Title: CDH13 (Cadherin-13), Canis lupus [A0A5F4CYM2]

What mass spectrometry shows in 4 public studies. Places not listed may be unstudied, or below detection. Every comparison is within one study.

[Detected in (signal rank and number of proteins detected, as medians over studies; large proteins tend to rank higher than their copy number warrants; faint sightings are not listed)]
- mammary tumor [#400 of 2000 (1 study)]
- cerebrospinal fluid [#340 of 1000 (1 study)]
- endothelial colony-forming cells [#1600 of 7200 (1 study)]

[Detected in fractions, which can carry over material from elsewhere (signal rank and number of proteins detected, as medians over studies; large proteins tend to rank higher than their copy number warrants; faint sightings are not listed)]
- dog uterine stromal cells, extracellular vesicles [#180 of 2200 (1 study)]

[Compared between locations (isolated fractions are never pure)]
- SEC fraction 3 vs SEC fraction 5 [pooled cerebrospinal fluid from dogs]: 7.2-fold higher (n=3)